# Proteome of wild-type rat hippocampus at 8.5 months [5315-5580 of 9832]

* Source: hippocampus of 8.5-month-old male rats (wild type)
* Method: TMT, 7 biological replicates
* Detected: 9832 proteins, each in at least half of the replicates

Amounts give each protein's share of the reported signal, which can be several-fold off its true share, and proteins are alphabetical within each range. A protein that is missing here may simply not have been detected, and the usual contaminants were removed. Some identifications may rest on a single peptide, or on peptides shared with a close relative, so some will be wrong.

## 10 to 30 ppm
Abcc4; Abcg2; Acan; Adam9; Adamtsl3; Aif1l; Aig1; Akap6; Akap8; Aldh1a2; Ambp; Ankrd46; Ano6; Arr3; Atg13; B4galnt1; B4gat1.
Baalc; Bax; Bbs1; Bbs2; Bbs4; Bccip; Bdh2; Borcs6; Borcs7; Cacfd1; Casp9; Cavin2; Ccdc112; Ccdc167; Ccdc32; Cd38; Cd99.
Cdh20; Cdh6; Cep126; Cep41; Cers6; Ces1c; Chd2; Chi3l1; Chrm1; Chst10; Ciao3; Cntn3; Cog8; Crhbp; Csrp2; Cstf1; Dad1.
Dcaf1; Dcaf11; Dcaf6; Dhcr7; Dhps; Dhrs13; Dido1; Dmac2; Dnajc9; Dock5; Dop1a; Dpagt1; Dtx3l; Dvl3; Efnb1; Egln1; Eif1b.
Eif2ak4; Elac1; Elavl4; Emc4; Engase; Epb41l3; Ephb6; F8a1; Fads1; Fam114a1; Fam117b; Fam184a; Fibcd1; Fpgt; Fth1; Fuca2; Gabrd.
Galnt17; Ggact; Gls2; Gna14; Gnrh1; Gpat4; Gpr107; Gpr37; Gpr50; Gpt2; Gpx8; Gstm2; Gtf2ird1; Guf1; Hcls1; Hdac5; Hikeshi.
Hnmt; Hp; Hs2st1; Ift27; Jcad; Kcnc1; Kcnc2; Kcnh7; Kcnq3; Kctd17; Kiaa1755; Kifc2; Kirrel3; Klhl5; Klk6; Kxd1; Large1.
Ldlr; Ldlrap1; Lemd2; Leng1; Lgals3; Llgl2; Lman2l; LOC100910067; LOC102552882; Lrch2; Lrch3; Lrfn3; Lrrc4c; Lrrtm2; Lysmd2; Lzts1; Magee1.
Man2a2; Mid1ip1; Mindy3; Mrpl24; Mrpl30; Mrpl42; Mrpl49; Mrpl53; Mrpl55; Mrps12; Mturn; Mycbp; Mylk; Myrip; Naa30; Nat1; Ncstn.
Ndufb2; Neurl4; Nhp2; Niban1; Nmnat3; Notch2; Nrbf2; Nt5m; Nudt12; Nup43; Nup58; Ogfrl1; Olfm3; Pak4; Pank2; Paqr4; Parp12.
Pcmtd1; Pde6d; Pggt1b; Phkg1; Pirt; Pkia; Plekha2; Plekhf2; Plod3; Polb; Ppp1r16a; Ppp2r1b; Ppp4r2; Prmt2; Prpf38b; Ptpn4; Ptprm.
Pym1; Rbfox1; Rerg; Retreg1; RGD1560402; Rgs19; Rhoh; Rnf126; Rnf181; Rpap1; Rtf1; S100a6; Scamp4; Selenot; Sema6d; Shmt1; Sipa1l2.
Slc24a3; Slc25a14; Slc25a31; Slc25a40; Slc5a7; Slc6a6; Slc7a2; Slitrk3; Smg8; Smim18; Smtnl2; Snupn; Snx25; Sos2; Spin1; Srd5a3; Stat6.
Sybu; Syt6; Szt2; Tab3; Taok3; Tbc1d14; Tbc1d7; Tceal1; Tcf20; Tchp; Tfe3; Tgfb1i1; Tgfbi; Timm23-ps8; Tmeff1; Tmem106b; Tmem132e.
Tmem62; Tmem63c; Tnip1; Tnks; Trim21; Trim33; Trpc6; Ttl; Tubgcp6; Txnl4b; Ubl3; Uqcc4; Urgcp; Usp12; Usp20; Usp35; Usp45.
Vamp3; Vmp1; Wdfy2; Wdr33; Wdr70; Xrcc4; Zbtb16; Zdhhc17; Zfp598; Zfyve27; Zmiz2.